# PC 29:2

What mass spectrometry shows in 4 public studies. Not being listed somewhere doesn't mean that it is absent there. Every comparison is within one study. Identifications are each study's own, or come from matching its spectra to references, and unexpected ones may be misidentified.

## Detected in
blood plasma (Homo sapiens) | 1 study
kidney (Mus musculus) | 1 study
adipose tissue (Mus musculus) | 1 study
mPDAC1 cells (Mus musculus) | 1 study
pancreatic cancer cells (Mus musculus) | 1 study

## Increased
KrasG12D; Trp53-null mouse pancreatic ductal adenocarcinoma cells (mPDAC1) cultured in RPMI-1640 | lipid-depleted vs lipid-replete serum, in RPMI | 9.6-fold (n=3)
KrasG12D; Trp53-null mouse pancreatic ductal adenocarcinoma cells (mPDAC1) cultured in TIFM | lipid-depleted vs lipid-replete serum, in TIFM | 15-fold (n=3)
KrasG12D; Trp53-null mouse pancreatic ductal adenocarcinoma cells (mPDAC1) cultured in TIFM supplemented with 1.149 mM arginine | lipid-depleted vs lipid-replete serum, in TIFM + arginine | 6.4-fold (n=3)

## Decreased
mouse pancreatic ductal adenocarcinoma mPDAC1 cells cultured in RPMI | alpha-eleostearic acid (50 uM, 24 h) vs vehicle, in RPMI | 1.5-fold (n=3)
mouse pancreatic ductal adenocarcinoma mPDAC1 cells cultured in TIFM supplemented with arginine (1.149 mM) | alpha-eleostearic acid (50 uM, 24 h) vs vehicle, in TIFM plus arginine | 1.7-fold (n=3)
mouse mPDAC1 pancreatic cancer cells cultured in TIFM (tumor interstitial fluid medium) | tung oil-BSA vs fatty acid-free BSA, cells in TIFM | 1.5-fold (n=3)